Small molecules in wild-type maize starchy endosperm at 20 days after pollination (negative-mode LC-MS)

Maize ears were frozen in liquid nitrogen 20 days after pollination, and starchy endosperm was removed by hand from the still-frozen wild-type kernels. These kernels were siblings of kernels carrying endosperm-specific RNAi against pyruvate orthophosphate dikinase (PPDK), an enzyme linked to the partitioning of carbon between starch and protein. The extracts were analysed by reversed-phase LC-MS in negative ion mode, which favours acidic metabolites.

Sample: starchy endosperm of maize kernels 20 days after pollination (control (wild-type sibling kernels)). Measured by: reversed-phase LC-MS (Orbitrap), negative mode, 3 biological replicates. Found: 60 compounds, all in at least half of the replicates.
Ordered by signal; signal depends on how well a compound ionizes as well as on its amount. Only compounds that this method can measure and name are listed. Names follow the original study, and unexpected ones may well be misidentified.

Rank	Name
1	Malic acid
2	Citric acid
3	Succinic acid
4	Disaccharide
5	Hexose
6	Aspartic acid
7	UMP
8	2-Phosphoglyceric acid
9	Glucose 1-phosphate
10	Gluconic acid or Gulonolactone
11	Glyceraldehyde
12	Uridine
13	Glutamine
14	Glutathione
15	Linoleic acid
16	AMP
17	Fumaric acid
18	Threonine or Homoserine
19	Glycerol 2-phosphate or Glycerol 3-phosphate
20	Tyrosine
21	Glucuronic acid or Glucuronolactone or Galacturonic acid
22	Adenine
23	Pentose
24	Ribose 5-phosphate or Ribulose 5-phosphate
25	Methionine
26	Glyceric acid
27	Glucaric acid
28	Pyroglutamic acid
29	Asparagine
30	Sarcosine or beta-Alanine
31	Quinic acid
32	trans-Aconitic acid
33	2-Oxoglutaric acid
34	Glycolic acid
35	Uracil
36	6-Phosphogluconic acid
37	Uric acid
38	Guanosine
39	GMP
40	Glutaric acid
41	Adenosine
42	Inosine
43	Nicotinic acid
44	UDP
45	CMP
46	3,4-Dihydroxyphenylacetic acid
47	Tryptophan
48	4-Methyl-2-oxopentanoic acid
49	Malonic acid
50	N-Methylglutamic acid
51	N-alpha-Acetyllysine
52	ADP
53	Erythrose 4-phosphate
54	3-Methyl-2-oxovaleric acid
55	Proline
56	N-Acetylglutamic acid
57	3-(2-Hydroxyphenyl)propanoic acid
58	2,5-Dihydroxybenzoic acid
59	Dihydroxyacetone phosphate
60	3'-CMP

Tricarboxylic acid cycle intermediates are prominent, with malic and citric acid highest and succinic acid also abundant, alongside sugars and sugar phosphates such as glucose 1-phosphate that feed starch synthesis. Identifications are by accurate mass and retention time, so names like disaccharide or hexose cover several possible isomers.